# Saccharomyces cerevisiae YLR173W Putative uncharacterized protein YLR173W [Q06247]

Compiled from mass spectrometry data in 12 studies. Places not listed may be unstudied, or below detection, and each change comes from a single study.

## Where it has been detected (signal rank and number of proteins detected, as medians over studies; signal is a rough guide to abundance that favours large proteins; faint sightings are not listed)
- cultured cells — no. 2000 of 3900 (8 studies, middle half 1600 to 2300)

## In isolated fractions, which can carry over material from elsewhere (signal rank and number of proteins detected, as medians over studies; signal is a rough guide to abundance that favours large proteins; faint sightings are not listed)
- cultured cells, vacuolar membrane — no. 440 of 2600 (1 study)

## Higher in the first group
- psr1 psr2 double deletion vs wild type [Saccharomyces cerevisiae P1 strain colonies grown 4 days on GMA medium]: 1.6× (n=3)

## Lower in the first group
- atg13 deletion vs wild type, both under nitrogen starvation [Saccharomyces cerevisiae W303-derived yeast cells]: 1.8× (n=3)

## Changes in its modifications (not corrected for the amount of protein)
- S27 phosphorylation (Q06247): rapamycin for 1 h vs untreated, in npr1 deletion cells [Saccharomyces cerevisiae cells grown in synthetic dextrose complete medium]: 9.1× higher (n=3)
- S5 phosphorylation (Q06247): nitrogen starvation vs exponential growth, wild type [Saccharomyces cerevisiae wild-type cells grown in synthetic dextrose complete medium]: 1.5× higher (n=6)
- T24 phosphorylation (Q06247): rapamycin for 1 h vs untreated, in npr1 deletion cells [Saccharomyces cerevisiae cells grown in synthetic dextrose complete medium]: 1.6× higher (n=3)